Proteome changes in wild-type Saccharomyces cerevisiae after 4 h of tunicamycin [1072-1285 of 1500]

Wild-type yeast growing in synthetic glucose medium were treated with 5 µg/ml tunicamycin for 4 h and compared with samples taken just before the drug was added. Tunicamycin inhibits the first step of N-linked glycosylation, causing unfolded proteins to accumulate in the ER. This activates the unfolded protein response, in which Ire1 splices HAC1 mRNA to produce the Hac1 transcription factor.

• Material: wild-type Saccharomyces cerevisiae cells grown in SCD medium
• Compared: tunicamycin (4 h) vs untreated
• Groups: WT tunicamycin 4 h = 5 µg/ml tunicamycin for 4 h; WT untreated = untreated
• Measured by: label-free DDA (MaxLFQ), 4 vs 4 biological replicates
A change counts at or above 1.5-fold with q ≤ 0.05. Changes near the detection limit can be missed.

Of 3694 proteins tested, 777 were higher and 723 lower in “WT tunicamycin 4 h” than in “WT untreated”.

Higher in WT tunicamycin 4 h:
• BUD7, Bud site selection protein 7; 1.8×, 4/4 agree
• KGD1, 2-oxoglutarate dehydrogenase, mitochondrial; 1.8×, 4/4 agree
• TGL1, Sterol esterase TGL1; 1.8×, 4/4 agree
• SCS22, Vesicle-associated membrane protein-associated protein SCS22; 1.8×, 4/4 agree
• VPS17, Vacuolar protein sorting-associated protein 17; 1.8×, 4/4 agree
• JSN1, Protein JSN1; 1.8×, 4/4 agree
• AIM3, Altered inheritance of mitochondria protein 3; 1.8×, 4/4 agree
• SPF1, Endoplasmic reticulum transmembrane helix translocase; 1.8×, 4/4 agree
• BI3, Cytochrome b mRNA maturase bI3; 1.8×, 3/3 agree
• ADD66, Proteasome assembly chaperone 2; 1.8×, 4/4 agree
• VPS35, Vacuolar protein sorting-associated protein 35; 1.8×, 4/4 agree
• PAM1, Protein PAM1; 1.8×, 4/4 agree
• YJL049W, Uncharacterized protein YJL049W; 1.8×, 4/4 agree
• FAR11, Factor arrest protein 11; 1.8×, 4/4 agree
• ATG21, Autophagy-related protein 21; 1.8×, 4/4 agree
• SRC1, Inner nuclear membrane protein SRC1; 1.8×, 4/4 agree
• GPI16, GPI transamidase component GPI16; 1.8×, 4/4 agree
• FAT1, Very long-chain fatty acid transport protein; 1.8×, 4/4 agree
• RRD1, Serine/threonine-protein phosphatase 2A activator 1; 1.8×, 4/4 agree
• YPD1, Phosphorelay intermediate protein YPD1; 1.8×, 4/4 agree
• GLO1, Glyoxalase I; 1.8×, 4/4 agree
• CMP2, Serine/threonine-protein phosphatase 2B catalytic subunit A2; 1.8×, 4/4 agree
• PUT2, Delta-1-pyrroline-5-carboxylate dehydrogenase, mitochondrial; 1.8×, 4/4 agree
• BOS1, Protein transport protein BOS1; 1.8×, 4/4 agree
• TMA64, Translation machinery-associated protein 64; 1.8×, 4/4 agree
• BET2, Geranylgeranyl transferase type-2 subunit beta; 1.8×, 4/4 agree
• CKS1, Cyclin-dependent kinases regulatory subunit; 1.8×, 4/4 agree
• HMG2, 3-hydroxy-3-methylglutaryl-coenzyme A reductase 2; 1.8×, 4/4 agree
• RTP1, RNA polymerase II assembly factor RTP1; 1.8×, 4/4 agree
• YKL100C, Probable intramembrane protease YKL100C; 1.8×, 4/4 agree
• OXP1, 5-oxoprolinase; 1.8×, 4/4 agree
• VPS60, Vacuolar protein-sorting-associated protein 60; 1.8×, 4/4 agree
• ARP2, Actin-related protein 2; 1.8×, 4/4 agree
• ALG2, Alpha-1,3/1,6-mannosyltransferase ALG2; 1.8×, 4/4 agree
• DCW1, Mannan endo-1,6-alpha-mannosidase DCW1; 1.8×, 4/4 agree
• BUG1, Binder of USO1 and GRH1 protein 1; 1.8×, 4/4 agree
• APL4, AP-1 complex subunit gamma-1; 1.7×, 4/4 agree
• FOL3, Dihydrofolate synthetase; 1.7×, 4/4 agree
• DDI1, DNA damage-inducible protein 1; 1.7×, 4/4 agree
• BNI1, Protein BNI1; 1.7×, 4/4 agree
• YOS9, Protein OS-9 homolog; 1.7×, 4/4 agree
• PAR32, Protein PAR32; 1.7×, 4/4 agree
• VPS21, Vacuolar protein sorting-associated protein 21; 1.7×, 4/4 agree
• RFT1, Man(5)GlcNAc(2)-PP-dolichol translocation protein RFT1; 1.7×, 4/4 agree
• LSC1, Succinate--CoA ligase [ADP-forming] subunit alpha, mitochondrial; 1.7×, 4/4 agree
• HEM12, Uroporphyrinogen decarboxylase; 1.7×, 4/4 agree
• TOS7, Uncharacterized membrane protein TOS7; 1.7×, 4/4 agree
• YIP5, Protein YIP5; 1.7×, 4/4 agree
• SPC2, Signal peptidase complex subunit 2; 1.7×, 4/4 agree
• SFB3, SED5-binding protein 3; 1.7×, 4/4 agree
• QCR2, Cytochrome b-c1 complex subunit 2, mitochondrial; 1.7×, 4/4 agree
• SOG2, Leucine-rich repeat-containing protein SOG2; 1.7×, 4/4 agree
• SEC66, Translocation protein SEC66; 1.7×, 4/4 agree
• CIT1, Citrate synthase, mitochondrial; 1.7×, 4/4 agree
• COX2, Cytochrome c oxidase subunit 2; 1.7×, 4/4 agree
• CTS1, Endochitinase; 1.7×, 4/4 agree
• DUG1, Cys-Gly metallodipeptidase DUG1; 1.7×, 4/4 agree
• APQ12, Nuclear membrane organization protein APQ12; 1.7×, 4/4 agree
• TED1, Protein TED1; 1.7×, 4/4 agree
• SLY1, Protein SLY1; 1.7×, 4/4 agree
• YGL185C, Putative 2-hydroxyacid dehydrogenase YGL185C; 1.7×, 4/4 agree
• PPM1, Leucine carboxyl methyltransferase 1; 1.7×, 4/4 agree
• NGL1, RNA exonuclease NGL1; 1.7×, 4/4 agree
• ZRT3, Zinc-regulated transporter 3; 1.7×, 3/3 agree
• PHS1, Very-long-chain (3R)-3-hydroxyacyl-CoA dehydratase PHS1; 1.7×, 4/4 agree
• TDA2, Topoisomerase I damage affected protein 2; 1.7×, 4/4 agree
• YPK1, Serine/threonine-protein kinase YPK1; 1.7×, 4/4 agree
• ERP2, Protein ERP2; 1.7×, 4/4 agree
• FUM1, Fumarate hydratase, mitochondrial; 1.7×, 4/4 agree
• PPZ1, Serine/threonine-protein phosphatase PP-Z1; 1.7×, 4/4 agree
• RIB1, GTP cyclohydrolase-2; 1.7×, 4/4 agree
• MDH1, Malate dehydrogenase, mitochondrial; 1.7×, 4/4 agree
• EMP24, Endosomal protein P24B; 1.7×, 4/4 agree
• MAF1, Repressor of RNA polymerase III transcription MAF1; 1.7×, 4/4 agree
• CBK1, Serine/threonine-protein kinase CBK1; 1.7×, 4/4 agree
• RAS2, Ras-like protein 2; 1.7×, 4/4 agree
• YAP3, AP-1-like transcription factor YAP3; 1.7×, 4/4 agree
• FAD1, Flavin adenine dinucleotide synthase; 1.7×, 4/4 agree
• GEF1, Anion/proton exchange transporter GEF1; 1.7×, 4/4 agree
• MIX23, Mitochondrial intermembrane space cysteine motif-containing protein MIX23; 1.7×, 4/4 agree
• PAH1, Phosphatidic acid phosphohydrolase 1; 1.7×, 4/4 agree
• FRA1, Putative Xaa-Pro aminopeptidase FRA1; 1.7×, 4/4 agree
• MAD2, Mitotic spindle checkpoint component MAD2; 1.7×, 4/4 agree
• SEC62, Translocation protein SEC62; 1.7×, 4/4 agree
• RET2, Coatomer subunit delta; 1.7×, 4/4 agree
• GAB1, GPI transamidase component GAB1; 1.7×, 4/4 agree
• MHF1, Inner kinetochore subunit MHF1; 1.7×, 4/4 agree
• KSS1, Mitogen-activated protein kinase KSS1; 1.7×, 4/4 agree
• AVT7, Vacuolar amino acid transporter 7; 1.7×, 4/4 agree
• DAP1, Damage response protein 1; 1.7×, 4/4 agree
• YMR226C, NADP-dependent 3-hydroxy acid dehydrogenase; 1.7×, 4/4 agree
• YPI1, Type 1 phosphatases regulator YPI1; 1.7×, 4/4 agree
• MAM3, Protein MAM3; 1.7×, 4/4 agree
• MAG2, E3 ubiquitin-protein ligase MAG2; 1.7×, 4/4 agree
• LNP1, Endoplasmic reticulum junction formation protein lunapark; 1.7×, 4/4 agree
• YIP4, Protein YIP4; 1.7×, 4/4 agree
• MMS2, Ubiquitin-conjugating enzyme variant MMS2; 1.7×, 4/4 agree
• CAP2, F-actin-capping protein subunit beta; 1.7×, 4/4 agree
• SAM50, Sorting assembly machinery 50 kDa subunit; 1.7×, 4/4 agree
• IRC24, Benzil reductase ((S)-benzoin forming) IRC24; 1.6×, 4/4 agree
• YMR102C, WD repeat-containing protein YMR102C; 1.6×, 4/4 agree
• YDR248C, Probable gluconokinase; 1.6×, 4/4 agree
• SSQ1, Iron-sulfur cluster biogenesis chaperone, mitochondrial; 1.6×, 4/4 agree
• COG6, Conserved oligomeric Golgi complex subunit 6; 1.6×, 4/4 agree
• BZZ1, Protein BZZ1; 1.6×, 4/4 agree
• APE4, Aspartyl aminopeptidase 4; 1.6×, 4/4 agree
• YGR122W, Uncharacterized protein YGR122W; 1.6×, 4/4 agree

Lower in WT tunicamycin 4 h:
• EBP2, rRNA-processing protein EBP2; 1.7×, 4/4 agree
• GIS2, Zinc finger protein GIS2; 1.7×, 4/4 agree
• RIX1, Pre-rRNA-processing protein RIX1; 1.7×, 4/4 agree
• URB1, Nucleolar pre-ribosomal-associated protein 1; 1.7×, 4/4 agree
• CDC27, Anaphase-promoting complex subunit CDC27; 1.7×, 4/4 agree
• RPS12, Small ribosomal subunit protein eS12; 1.7×, 4/4 agree
• ARG2, Amino-acid acetyltransferase, mitochondrial; 1.7×, 4/4 agree
• PRS1, Ribose-phosphate pyrophosphokinase 1; 1.7×, 4/4 agree
• PAM16, Mitochondrial import inner membrane translocase subunit TIM16; 1.7×, 4/4 agree
• SAM1, S-adenosylmethionine synthase 1; 1.7×, 4/4 agree
• RPL21B, Large ribosomal subunit protein eL21B; 1.7×, 4/4 agree
• RPC17, DNA-directed RNA polymerase III subunit RPC9; 1.7×, 4/4 agree
• RPL27B/RPL27A, Large ribosomal subunit protein eL27B; 1.7×, 4/4 agree
• ERP5, Protein ERP5; 1.7×, 4/4 agree
• BAP2, Leu/Val/Ile amino-acid permease; 1.7×, 4/4 agree
• GCD11, Eukaryotic translation initiation factor 2 subunit gamma; 1.7×, 4/4 agree
• TSR3, 18S rRNA aminocarboxypropyltransferase; 1.7×, 3/3 agree
• AUR1, Inositol phosphorylceramide synthase catalytic subunit AUR1; 1.7×, 3/3 agree
• RPB9, DNA-directed RNA polymerase II subunit RPB9; 1.7×, 4/4 agree
• WRS1, Tryptophan--tRNA ligase, cytoplasmic; 1.7×, 4/4 agree
• TIF3, Eukaryotic translation initiation factor 4B; 1.7×, 4/4 agree
• YML6, Large ribosomal subunit protein uL4m; 1.7×, 4/4 agree
• NOC2, Nucleolar complex protein 2; 1.7×, 4/4 agree
• TY1A-PR1/TY1A-A/TY1A-DR4/…, Transposon Ty1-PR1 Gag polyprotein; 1.7×, 4/4 agree
• YHR020W, Putative proline--tRNA ligase YHR020W; 1.7×, 4/4 agree
• DUT1, Deoxyuridine 5'-triphosphate nucleotidohydrolase; 1.7×, 4/4 agree
• NCE102, Non-classical export protein 2; 1.7×, 4/4 agree
• RPL9B, Large ribosomal subunit protein uL6B; 1.7×, 4/4 agree
• LIA1, Deoxyhypusine hydroxylase; 1.7×, 4/4 agree
• TSR1, Ribosome biogenesis protein TSR1; 1.7×, 4/4 agree
• TIF5, Eukaryotic translation initiation factor 5; 1.7×, 4/4 agree
• MCM6, DNA replication licensing factor MCM6; 1.7×, 4/4 agree
• ASG1, Activator of stress genes 1; 1.7×, 3/3 agree
• RPS11B/RPS11A, Small ribosomal subunit protein uS17B; 1.7×, 4/4 agree
• GFD1, mRNA transport factor GFD1; 1.7×, 4/4 agree
• ARB1, ABC transporter ATP-binding protein ARB1; 1.7×, 4/4 agree
• KRE33, RNA cytidine acetyltransferase; 1.7×, 4/4 agree
• COX23, Cytochrome c oxidase-assembly factor COX23, mitochondrial; 1.7×, 3/3 agree
• UBP8, Ubiquitin carboxyl-terminal hydrolase 8; 1.7×, 4/4 agree
• OST5, Dolichyl-diphosphooligosaccharide--protein glycosyltransferase subunit OST5; 1.7×, 4/4 agree
• DED1, ATP-dependent RNA helicase DED1; 1.7×, 4/4 agree
• UTP10, U3 small nucleolar RNA-associated protein 10; 1.7×, 4/4 agree
• MEH1, Protein MEH1; 1.7×, 4/4 agree
• LHP1, La protein homolog; 1.7×, 4/4 agree
• CCS1, Superoxide dismutase 1 copper chaperone; 1.7×, 4/4 agree
• NOP2, 25S rRNA (cytosine(2870)-C(5))-methyltransferase; 1.7×, 4/4 agree
• SNF6, Transcription regulatory protein SNF6; 1.7×, 4/4 agree
• MRPL13, Large ribosomal subunit protein mL50; 1.7×, 4/4 agree
• TRM5, tRNA (guanine(37)-N(1))-methyltransferase; 1.7×, 4/4 agree
• NOP56, Nucleolar protein 56; 1.7×, 4/4 agree
• YCR051W, Ankyrin repeat-containing protein YCR051W; 1.7×, 4/4 agree
• SDO1, Ribosome maturation protein SDO1; 1.7×, 4/4 agree
• EMC3, ER membrane protein complex subunit 3; 1.7×, 4/4 agree
• RPP2B, Large ribosomal subunit protein P2B; 1.7×, 4/4 agree
• ENA2/ENA5, Sodium/potassium exporting P-type ATPase 2; 1.7×, 4/4 agree
• RRP1, Ribosomal RNA-processing protein 1; 1.7×, 4/4 agree
• YDR514C, Uncharacterized protein YDR514C; 1.7×, 2/2 agree
• UTP20, U3 small nucleolar RNA-associated protein 20; 1.7×, 4/4 agree
• SPE2, S-adenosylmethionine decarboxylase proenzyme; 1.7×, 4/4 agree
• MSH1, DNA mismatch repair protein MSH1, mitochondrial; 1.7×, 2/2 agree
• ILV2, Acetolactate synthase catalytic subunit, mitochondrial; 1.7×, 4/4 agree
• PRT1, Eukaryotic translation initiation factor 3 subunit B; 1.7×, 4/4 agree
• RPB5, DNA-directed RNA polymerases I, II, and III subunit RPABC1; 1.7×, 4/4 agree
• PYC2, Pyruvate carboxylase 2; 1.7×, 4/4 agree
• STE12, Protein STE12; 1.7×, 4/4 agree
• URA4, Dihydroorotase; 1.7×, 4/4 agree
• PGA3, Plasma membrane-associated coenzyme Q6 reductase PGA3; 1.7×, 4/4 agree
• CDC60, Leucine--tRNA ligase, cytoplasmic; 1.7×, 4/4 agree
• DED81, Asparagine--tRNA ligase, cytoplasmic; 1.7×, 4/4 agree
• CYS4, Cystathionine beta-synthase; 1.7×, 4/4 agree
• RPS29B, Small ribosomal subunit protein uS14B; 1.7×, 4/4 agree
• ZPR1, Zinc finger chaperone ZPR1; 1.7×, 4/4 agree
• YRB1, Ran-specific GTPase-activating protein 1; 1.7×, 4/4 agree
• RPA190, DNA-directed RNA polymerase I subunit RPA190; 1.7×, 4/4 agree
• DIP2, U3 small nucleolar RNA-associated protein 12; 1.6×, 4/4 agree
• MIS1, C-1-tetrahydrofolate synthase, mitochondrial; 1.6×, 4/4 agree
• GGC1, Mitochondrial GTP/GDP carrier protein 1; 1.6×, 4/4 agree
• UBP13, Ubiquitin carboxyl-terminal hydrolase 13; 1.6×, 4/4 agree
• RPL32, Large ribosomal subunit protein eL32; 1.6×, 4/4 agree
• KRS1, Lysine--tRNA ligase, cytoplasmic; 1.6×, 4/4 agree
• PRS3, Ribose-phosphate pyrophosphokinase 3; 1.6×, 4/4 agree
• RPC10, DNA-directed RNA polymerases I, II, and III subunit RPABC4; 1.6×, 4/4 agree
• NOP58, Nucleolar protein 58; 1.6×, 4/4 agree
• RAP1, DNA-binding protein RAP1; 1.6×, 4/4 agree
• SUI2, Eukaryotic translation initiation factor 2 subunit alpha; 1.6×, 4/4 agree
• LSO2, Protein LSO2; 1.6×, 4/4 agree
• GLN4, Glutamine--tRNA ligase; 1.6×, 4/4 agree
• YLR287C, Uncharacterized protein YLR287C; 1.6×, 4/4 agree
• ROX1, Repressor ROX1; 1.6×, 4/4 agree
• TNA1, High-affinity nicotinic acid transporter; 1.6×, 3/3 agree
• RPL8B, Large ribosomal subunit protein eL8B; 1.6×, 4/4 agree
• MDN1, Midasin; 1.6×, 4/4 agree
• DBF2, Cell cycle protein kinase DBF2; 1.6×, 4/4 agree
• DUS4, tRNA-dihydrouridine(20a/20b) synthase [NAD(P)+]; 1.6×, 4/4 agree
• PRP39, Pre-mRNA-processing factor 39; 1.6×, 4/4 agree
• MNN11, Probable alpha-1,6-mannosyltransferase MNN11; 1.6×, 4/4 agree
• TRZ1, Ribonuclease Z; 1.6×, 4/4 agree
• ELO2, Fatty acid elongase 2; 1.6×, 4/4 agree
• RPL42B/RPL42A, Large ribosomal subunit protein eL42B; 1.6×, 4/4 agree
• GDA1, Guanosine-diphosphatase; 1.6×, 4/4 agree
• NOP9, Nucleolar protein 9; 1.6×, 4/4 agree
• NIP1, Eukaryotic translation initiation factor 3 subunit C; 1.6×, 4/4 agree
• YKL033W-A, Probable pseudouridine-5'-phosphatase YKL033W-A; 1.6×, 4/4 agree
• PRP18, Pre-mRNA-splicing factor 18; 1.6×, 3/3 agree
• EFM1, Protein-lysine N-methyltransferase EFM1; 1.6×, 4/4 agree
• LSG1, Large subunit GTPase 1; 1.6×, 4/4 agree
• EMW1, Essential for maintenance of the cell wall protein 1; 1.6×, 4/4 agree